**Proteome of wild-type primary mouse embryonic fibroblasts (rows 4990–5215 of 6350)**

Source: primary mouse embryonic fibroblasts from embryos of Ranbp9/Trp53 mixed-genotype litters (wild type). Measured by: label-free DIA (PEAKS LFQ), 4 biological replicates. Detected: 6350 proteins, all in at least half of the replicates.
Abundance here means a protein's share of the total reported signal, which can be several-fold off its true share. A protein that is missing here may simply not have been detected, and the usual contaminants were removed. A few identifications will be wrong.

| rank | symbol | protein name | share (ppm) |
| --- | --- | --- | --- |
| 4990 | Chrac1 | Chromatin accessibility complex protein 1 | 21 |
| 4991 | Galnt13 | Polypeptide N-acetylgalactosaminyltransferase 13 | 21 |
| 4992 | Timm29 | Mitochondrial import inner membrane translocase subunit Tim29 | 21 |
| 4993 | Tex30 | Testis-expressed protein 30 | 21 |
| 4994 | Lrrc7 | Leucine-rich repeat-containing protein 7 | 21 |
| 4995 | Dlc1 | Rho GTPase-activating protein 7 | 21 |
| 4996 | Ptprs | Receptor-type tyrosine-protein phosphatase S | 21 |
| 4997 | Baiap2l1 | BAR/IMD domain-containing adapter protein 2-like 1 | 21 |
| 4998 | Utp23 | rRNA-processing protein UTP23 homolog | 21 |
| 4999 | Slc7a6os | Probable RNA polymerase II nuclear localization protein SLC7A6OS | 21 |
| 5000 | Ccz1 | Vacuolar fusion protein CCZ1 homolog | 21 |
| 5001 | L3hypdh | Trans-L-3-hydroxyproline dehydratase | 21 |
| 5002 | Cox16 | Cytochrome c oxidase assembly protein COX16 homolog, mitochondrial | 21 |
| 5003 | Chid1 | Chitinase domain-containing protein 1 | 21 |
| 5004 | Rnf214 | RING finger protein 214 | 21 |
| 5005 | Nlrx1 | NLR family member X1 | 21 |
| 5006 | Prkg1 | cGMP-dependent protein kinase 1 | 21 |
| 5007 | Smarcd1 | SWI/SNF-related matrix-associated actin-dependent regulator of chromatin subfamily D member 1 | 21 |
| 5008 | Dse | Dermatan-sulfate epimerase | 21 |
| 5009 | Galnt18 | Polypeptide N-acetylgalactosaminyltransferase 18 | 21 |
| 5010 | Cgnl1 | Cingulin-like protein 1 | 21 |
| 5011 | Fcgrt | IgG receptor FcRn large subunit p51 | 21 |
| 5012 | Q922M7 | Ashwin | 21 |
| 5013 | Prpf39 | Pre-mRNA-processing factor 39 | 21 |
| 5014 | Rab30 | Ras-related protein Rab-30 | 21 |
| 5015 | Ssbp2 | Single-stranded DNA-binding protein 2 | 21 |
| 5016 | Smdt1 | Essential MCU regulator, mitochondrial | 21 |
| 5017 | Pex6 | Peroxisomal ATPase PEX6 | 21 |
| 5018 | Ptar1 | Protein prenyltransferase alpha subunit repeat containing 1 | 21 |
| 5019 | Rbpms | RNA-binding protein with multiple splicing | 21 |
| 5020 | Insr | Insulin receptor | 21 |
| 5021 | Taf5l | TAF5-like RNA polymerase II p300/CBP-associated factor-associated factor 65 kDa subunit 5L | 21 |
| 5022 | Ndufaf5 | Arginine-hydroxylase NDUFAF5, mitochondrial | 21 |
| 5023 | Ttc3 | E3 ubiquitin-protein ligase TTC3 | 21 |
| 5024 | Ptprm | Receptor-type tyrosine-protein phosphatase mu | 21 |
| 5025 | Ppm1f | Protein phosphatase 1F | 21 |
| 5026 | Sypl2 | Synaptophysin-like protein 2 | 21 |
| 5027 | Cblb | E3 ubiquitin-protein ligase CBL-B | 21 |
| 5028 | Hip1r | Huntingtin-interacting protein 1-related protein | 21 |
| 5029 | Dph6 | Diphthine--ammonia ligase | 21 |
| 5030 | Supt4h1a | Transcription elongation factor SPT4-A | 21 |
| 5031 | Ppp6r1 | Serine/threonine-protein phosphatase 6 regulatory subunit 1 | 21 |
| 5032 | Inpp5f | Phosphatidylinositide phosphatase SAC2 | 21 |
| 5033 | Fam20b | Glycosaminoglycan xylosylkinase | 21 |
| 5034 | Tgfbr3 | Transforming growth factor beta receptor type 3 | 21 |
| 5035 | Mmab | Corrinoid adenosyltransferase MMAB | 21 |
| 5036 | Ncbp3 | Nuclear cap-binding protein subunit 3 | 21 |
| 5037 | Fntb | Protein farnesyltransferase subunit beta | 21 |
| 5038 | Npr3 | Atrial natriuretic peptide receptor 3 | 21 |
| 5039 | Coq8b | Atypical kinase COQ8B, mitochondrial | 21 |
| 5040 | Ccdc43 | Coiled-coil domain-containing protein 43 | 20 |
| 5041 | Foxk2 | Forkhead box protein K2 | 20 |
| 5042 | Araf | Serine/threonine-protein kinase A-Raf | 20 |
| 5043 | Pde4d | 3',5'-cyclic-AMP phosphodiesterase 4D | 20 |
| 5044 | Ptpn14 | Tyrosine-protein phosphatase non-receptor type 14 | 20 |
| 5045 | Haus5 | HAUS augmin-like complex subunit 5 | 20 |
| 5046 | Vps33b | Vacuolar protein sorting-associated protein 33B | 20 |
| 5047 | Serpinb9 | Leukocyte elastase inhibitor | 20 |
| 5048 | Mob3a | MOB kinase activator 3A | 20 |
| 5049 | Znrd2 | Protein ZNRD2 | 20 |
| 5050 | Btd | Biotinidase | 20 |
| 5051 | Bloc1s4 | Biogenesis of lysosome-related organelles complex 1 subunit 4 | 20 |
| 5052 | Fnbp4 | Formin-binding protein 4 | 20 |
| 5053 | Limch1 | LIM and calponin homology domains-containing protein 1 | 20 |
| 5054 | Smad4 | Mothers against decapentaplegic homolog 4 | 20 |
| 5055 | Pole | DNA polymerase epsilon catalytic subunit A | 20 |
| 5056 | Tp53bp2 | Apoptosis-stimulating of p53 protein 2 | 20 |
| 5057 | Lrch4 | Leucine-rich repeat and calponin homology domain-containing protein 4 | 20 |
| 5058 | Arhgap10 | Rho GTPase-activating protein 10 | 20 |
| 5059 | Q9CRC3 | UPF0235 protein C15orf40 homolog | 20 |
| 5060 | Desi2 | Deubiquitinase DESI2 | 20 |
| 5061 | Ubr3 | E3 ubiquitin-protein ligase UBR3 | 20 |
| 5062 | Prpf18 | Pre-mRNA-splicing factor 18 | 20 |
| 5063 | Tomm7 | Mitochondrial import receptor subunit TOM7 homolog | 20 |
| 5064 | Znf800 | Zinc finger protein 800 | 20 |
| 5065 | Pcdh19 | Protocadherin-19 | 20 |
| 5066 | 2410002F23Rik | RIKEN cDNA 2410002F23 gene | 20 |
| 5067 | Ifit1bl2 | Interferon induced protein with tetratricopeptide repeats 1B like 2 | 20 |
| 5068 | H1f10 | H1.10 linker histone | 20 |
| 5069 | Lrrc8d | Volume-regulated anion channel subunit LRRC8D | 20 |
| 5070 | Ccna2 | Cyclin-A2 | 20 |
| 5071 | Txnl4a | Thioredoxin-like protein 4A | 20 |
| 5072 | Extl3 | Exostosin-like 3 | 20 |
| 5073 | Ptcd1 | Pentatricopeptide repeat-containing protein 1, mitochondrial | 20 |
| 5074 | Prps2 | Ribose-phosphate pyrophosphokinase 2 | 20 |
| 5075 | Scamp2 | Secretory carrier-associated membrane protein 2 | 20 |
| 5076 | Wdr45 | WD repeat domain phosphoinositide-interacting protein 4 | 20 |
| 5077 | Pear1 | Platelet endothelial aggregation receptor 1 | 20 |
| 5078 | Purg | Purine-rich element-binding protein gamma | 20 |
| 5079 | Mid1 | E3 ubiquitin-protein ligase Midline-1 | 20 |
| 5080 | Nelfa | Negative elongation factor A | 20 |
| 5081 | Abhd4 | (Lyso)-N-acylphosphatidylethanolamine lipase | 20 |
| 5082 | Gykl1 | glycerol kinase | 20 |
| 5083 | Ehmt1 | Histone-lysine N-methyltransferase EHMT1 | 20 |
| 5084 | Synm | Synemin | 20 |
| 5085 | Masp1 | Mannan-binding lectin serine protease 1 | 20 |
| 5086 | Spast | Spastin | 20 |
| 5087 | Mertk | Tyrosine-protein kinase Mer | 20 |
| 5088 | Herc2 | E3 ubiquitin-protein ligase HERC2 | 20 |
| 5089 | Fuca2 | Plasma alpha-L-fucosidase | 20 |
| 5090 | Ghdc | GH3 domain-containing protein | 20 |
| 5091 | Ss18 | Protein SSXT | 20 |
| 5092 | Ddx31 | ATP-dependent DNA helicase DDX31 | 20 |
| 5093 | Ssh1 | Protein phosphatase Slingshot homolog 1 | 20 |
| 5094 | Rnpepl1 | Aminopeptidase RNPEPL1 | 20 |
| 5095 | Arnt | Aryl hydrocarbon receptor nuclear translocator | 20 |
| 5096 | Fyn | Tyrosine-protein kinase Fyn | 20 |
| 5097 | Txnip | Thioredoxin-interacting protein | 20 |
| 5098 | Vps37a | Vacuolar protein sorting-associated protein 37A | 20 |
| 5099 | Wdr37 | WD repeat-containing protein 37 | 20 |
| 5100 | Cdc42ep4 | Cdc42 effector protein 4 | 20 |
| 5101 | Dhrs3 | Short-chain dehydrogenase/reductase 3 | 20 |
| 5102 | Mthfd2l | Bifunctional methylenetetrahydrofolate dehydrogenase/cyclohydrolase 2, mitochondrial | 20 |
| 5103 | Erf | ETS domain-containing transcription factor ERF | 20 |
| 5104 | Chsy3 | Chondroitin sulfate synthase 3 | 20 |
| 5105 | Myo6 | Unconventional myosin-VI | 20 |
| 5106 | Hscb | Iron-sulfur cluster co-chaperone protein HscB | 20 |
| 5107 | Chchd6 | MICOS complex subunit Mic25 | 20 |
| 5108 | Spats2l | SPATS2-like protein | 20 |
| 5109 | Slc7a6 | Y+L amino acid transporter 2 | 20 |
| 5110 | Slc23a2 | Solute carrier family 23 member 2 | 20 |
| 5111 | Coro7 | Coronin-7 | 20 |
| 5112 | Pacs2 | Phosphofurin acidic cluster sorting protein 2 | 20 |
| 5113 | Pi4k2b | Phosphatidylinositol 4-kinase type 2-beta | 20 |
| 5114 | Akap17a | A-kinase anchoring protein 17A | 20 |
| 5115 | Ripk2 | Receptor-interacting serine/threonine-protein kinase 2 | 20 |
| 5116 | Chuk | Inhibitor of nuclear factor kappa-B kinase subunit alpha | 20 |
| 5117 | Tbc1d10b | TBC1 domain family member 10B | 20 |
| 5118 | Cth | Cystathionine gamma-lyase | 20 |
| 5119 | Arl5a | ADP-ribosylation factor-like protein 5A | 20 |
| 5120 | H2-D1 | H-2 class I histocompatibility antigen, D-P alpha chain | 20 |
| 5121 | Lrch1 | Leucine-rich repeat and calponin homology domain-containing protein 1 | 20 |
| 5122 | Bcl7b | B-cell CLL/lymphoma 7 protein family member B | 19 |
| 5123 | Ireb2 | Iron-responsive element-binding protein 2 | 19 |
| 5124 | Pphln1 | Periphilin-1 | 19 |
| 5125 | Mtmr9 | Myotubularin-related protein 9 | 19 |
| 5126 | Mad2l1bp | MAD2L1-binding protein | 19 |
| 5127 | Mrpl54 | Large ribosomal subunit protein mL54 | 19 |
| 5128 | Pgm5 | Phosphoglucomutase-like protein 5 | 19 |
| 5129 | Spryd7 | SPRY domain-containing protein 7 | 19 |
| 5130 | Tdp1 | Tyrosyl-DNA phosphodiesterase 1 | 19 |
| 5131 | Plxnb1 | Plexin-B1 | 19 |
| 5132 | Parg | Poly(ADP-ribose) glycohydrolase | 19 |
| 5133 | Rnf31 | E3 ubiquitin-protein ligase RNF31 | 19 |
| 5134 | Prkcg | Protein kinase C gamma type | 19 |
| 5135 | Sphk2 | Sphingosine kinase 2 | 19 |
| 5136 | Pusl1 | tRNA pseudouridine synthase-like 1 | 19 |
| 5137 | Tbx15 | T-box transcription factor TBX15 | 19 |
| 5138 | Cog6 | Conserved oligomeric Golgi complex subunit 6 | 19 |
| 5139 | Ahr | Aryl hydrocarbon receptor | 19 |
| 5140 | Ptprg | Receptor-type tyrosine-protein phosphatase gamma | 19 |
| 5141 | Sugp1 | SURP and G-patch domain-containing protein 1 | 19 |
| 5142 | Dph2 | 2-(3-amino-3-carboxypropyl)histidine synthase subunit 2 | 19 |
| 5143 | Prrx1 | Paired mesoderm homeobox protein 1 | 19 |
| 5144 | Ddx10 | Probable ATP-dependent RNA helicase DDX10 | 19 |
| 5145 | Col5a3 | Collagen type V alpha 3 chain | 19 |
| 5146 | Wdfy3 | WD repeat and FYVE domain-containing protein 3 | 19 |
| 5147 | Ext1 | Exostosin-1 | 19 |
| 5148 | Septin14 | Septin-14 | 19 |
| 5149 | Serpinb6d | OTTMUSG00000000712 protein | 19 |
| 5150 | Renbp | N-acylglucosamine 2-epimerase | 19 |
| 5151 | Tbpl1 | TATA box-binding protein-like 1 | 19 |
| 5152 | Custos | Protein CUSTOS | 19 |
| 5153 | Pak4 | Serine/threonine-protein kinase PAK 4 | 19 |
| 5154 | Smpdl3b | Acid sphingomyelinase-like phosphodiesterase 3b | 19 |
| 5155 | Wdr73 | Integrator complex assembly factor WDR73 | 19 |
| 5156 | Atpaf2 | ATP synthase mitochondrial F1 complex assembly factor 2 | 19 |
| 5157 | Ormdl1 | ORM1-like protein 1 | 19 |
| 5158 | Med25 | Mediator of RNA polymerase II transcription subunit 25 | 19 |
| 5159 | Dcxr | L-xylulose reductase | 19 |
| 5160 | Acsf3 | Malonate--CoA ligase ACSF3, mitochondrial | 19 |
| 5161 | Urgcp | Up-regulator of cell proliferation | 19 |
| 5162 | Supt7l | STAGA complex 65 subunit gamma | 19 |
| 5163 | Lyrm4 | LYR motif-containing protein 4 | 19 |
| 5164 | Rcc1l | RCC1-like G exchanging factor-like protein | 19 |
| 5165 | Pck1 | Phosphoenolpyruvate carboxykinase, cytosolic [GTP] | 19 |
| 5166 | Gpam | Glycerol-3-phosphate acyltransferase 1, mitochondrial | 19 |
| 5167 | Stx16 | Syntaxin-16 | 19 |
| 5168 | Tatdn1 | Deoxyribonuclease TATDN1 | 19 |
| 5169 | Abl2 | Tyrosine-protein kinase ABL2 | 19 |
| 5170 | Map3k3 | Mitogen-activated protein kinase kinase kinase 3 | 19 |
| 5171 | Col7a1 | Collagen alpha-1(VII) chain | 19 |
| 5172 | Ipo8 | Importin-8 | 19 |
| 5173 | Fgd3 | FYVE, RhoGEF and PH domain-containing protein 3 | 19 |
| 5174 | Ythdc2 | 3'-5' RNA helicase YTHDC2 | 19 |
| 5175 | Fbxo38 | F-box only protein 38 | 19 |
| 5176 | Diablo | Diablo IAP-binding mitochondrial protein | 19 |
| 5177 | Borcs5 | BLOC-1-related complex subunit 5 | 19 |
| 5178 | Vnn1 | Pantetheinase | 19 |
| 5179 | Prps1 | Ribose-phosphate pyrophosphokinase 1 | 19 |
| 5180 | Szrd1 | SUZ RNA-binding domain-containing | 19 |
| 5181 | Hspa12a | Heat shock 70 kDa protein 12A | 19 |
| 5182 | Ccdc9 | Coiled-coil domain-containing protein 9 | 19 |
| 5183 | Steep1 | STING ER exit protein | 19 |
| 5184 | Ciao2a | Cytosolic iron-sulfur assembly component 2A | 19 |
| 5185 | Nrm | Nurim | 19 |
| 5186 | Tut1 | Speckle targeted PIP5K1A-regulated poly(A) polymerase | 19 |
| 5187 | Dolk | Dolichol kinase | 19 |
| 5188 | Edil3 | EGF-like repeat and discoidin I-like domain-containing protein 3 | 19 |
| 5189 | Nsmce1 | Non-structural maintenance of chromosomes element 1 homolog | 19 |
| 5190 | Pcdh7 | Protocadherin 7 | 19 |
| 5191 | Wwp2 | NEDD4-like E3 ubiquitin-protein ligase WWP2 | 19 |
| 5192 | Cenpv | Centromere protein V | 19 |
| 5193 | Tgfb1 | Transforming growth factor beta-1 proprotein | 19 |
| 5194 | Gtf2h3 | General transcription factor IIH subunit 3 | 19 |
| 5195 | Zdhhc17 | Palmitoyltransferase ZDHHC17 | 19 |
| 5196 | Cep126 | Centrosomal protein of 126 kDa | 19 |
| 5197 | Parl | Presenilin-associated rhomboid-like protein, mitochondrial | 19 |
| 5198 | Ccnb1 | G2/mitotic-specific cyclin-B1 | 19 |
| 5199 | Otud7b | OTU domain-containing protein 7B | 19 |
| 5200 | Dnase2 | Deoxyribonuclease-2-alpha | 19 |
| 5201 | Gfm2 | Ribosome-releasing factor 2, mitochondrial | 19 |
| 5202 | Ampd1 | AMP deaminase 1 | 19 |
| 5203 | Ormdl3 | ORM1-like protein 3 | 19 |
| 5204 | Ptgr2 | Prostaglandin reductase 2 | 19 |
| 5205 | Agap3 | Arf-GAP with GTPase, ANK repeat and PH domain-containing protein 3 | 19 |
| 5206 | Cyld | Ubiquitin carboxyl-terminal hydrolase CYLD | 18 |
| 5207 | Afap1l1 | Actin filament-associated protein 1-like 1 | 18 |
| 5208 | Prkcb | Protein kinase C beta type | 18 |
| 5209 | Txnrd2 | Thioredoxin reductase 2, mitochondrial | 18 |
| 5210 | Naf1 | H/ACA ribonucleoprotein complex non-core subunit NAF1 | 18 |
| 5211 | Tfdp1 | Transcription factor Dp-1 | 18 |
| 5212 | Timm21 | Mitochondrial import inner membrane translocase subunit Tim21 | 18 |
| 5213 | Arhgef5 | Rho guanine nucleotide exchange factor 5 | 18 |
| 5214 | Jund | Transcription factor JunD | 18 |
| 5215 | Lrrc14 | Leucine-rich repeat-containing protein 14 | 18 |